## At1g65280 – DNAJ heat shock N-terminal domain-containing protein in Arabidopsis thaliana

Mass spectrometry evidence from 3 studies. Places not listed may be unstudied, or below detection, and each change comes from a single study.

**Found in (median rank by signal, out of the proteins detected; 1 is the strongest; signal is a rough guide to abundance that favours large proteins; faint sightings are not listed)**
  whole plant	rank 5000 of 10000 (1 study)

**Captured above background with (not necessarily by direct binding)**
  ACINUS-TurboID vs TurboID-YFP control [streptavidin pull-downs from 10-day-old Arabidopsis thaliana seedlings]: 32x (n=3)
  SR45-TurboID vs TurboID-YFP control [streptavidin pull-downs from 10-day-old Arabidopsis thaliana seedlings]: quantified only in SR45-TurboID (n=3)
  RSB-TurboID pull-down vs YFP-TurboID control [streptavidin pull-downs from biotin-treated Arabidopsis thaliana seedlings expressing TurboID fusions]: 13x (n=3)